Small molecules in blood plasma of people with trisomy 21, negative-ion metabolomics

Plasma was collected from children and adults with trisomy 21 (Down syndrome), of both sexes and aged from infancy to late adulthood. Trisomy 21 raises the dosage of interferon receptor genes on chromosome 21 and is linked to chronic inflammation. Metabolites were extracted with cold methanol, acetonitrile and water and profiled by untargeted liquid chromatography–mass spectrometry in negative ion mode, which suits fatty acids and organic acids.

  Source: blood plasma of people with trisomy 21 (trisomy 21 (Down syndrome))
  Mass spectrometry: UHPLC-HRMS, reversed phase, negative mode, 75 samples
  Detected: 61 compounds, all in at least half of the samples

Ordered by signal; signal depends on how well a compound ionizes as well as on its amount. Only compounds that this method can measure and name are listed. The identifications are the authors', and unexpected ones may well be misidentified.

Metabolite	Found in
Palmitic acid	75/75
FA 18:1	75/75
Linoleic acid	75/75
Stearic acid	75/75
Lactic acid	75/75
Uric acid	75/75
Octanoic acid	75/75
Glucose	75/75
FA 16:1	75/75
Citric acid	75/75
Myristic acid	75/75
Phosphate	75/75
alpha-Linolenic acid	75/75
Decanoic acid	75/75
Lauric acid	75/75
Arachidonic acid	75/75
Pyruvic acid	75/75
FA 9:0	75/75
FA 14:1	75/75
Indole-3-acetaldehyde	75/75
Dihomo-gamma-linolenic acid	75/75
2-Methyleneglutaric acid	75/75
Rhamnose	75/75
2-Hydroxyglutaric acid	75/75
Glycochenodeoxycholic acid	75/75
Malic acid	75/75
Docosapentaenoic acid	75/75
3-Sulfocatechol	75/75
Dehydroascorbic acid	75/75
Ribose	75/75
Adrenic acid	75/75
2-Oxoglutaric acid	75/75
Catechin	75/75
Succinic acid	75/75
trans-4-Hydroxyproline	75/75
Undecanoic acid	75/75
Mannitol	75/75
Hexanoic acid	75/75
10-Hydroxydecanoic acid	75/75
Heptanoic acid	75/75
Arabitol	75/75
2-Oxoglutaramic acid	75/75
Glucono-1,5-lactone	75/75
Pyrophosphate	75/75
gamma-Glutamylglutamine	75/75
Glycocholic acid	75/75
Taurodeoxycholic acid	75/75
Ursodeoxycholic acid	75/75
13-HODE	75/75
Dodecanedioic acid	75/75
Indolepyruvic acid	75/75
gamma-Glutamylalanine	75/75
Valeric acid	75/75
Phosphoethanolamine	75/75
4-Acetamidobutanoic acid	75/75
Allantoin	75/75
N-Acetylneuraminic acid	75/75
Vanillic acid	70/75
Biliverdin	75/75
Taurocholic acid	72/75
N-Acetylleucyl-leucine	75/75

Long-chain free fatty acids are the strongest signals, led by palmitic acid, an 18:1 fatty acid and linoleic acid. Lactate, urate, glucose and citrate are also prominent. Medium-chain fatty acids from octanoic to lauric acid are readily detected.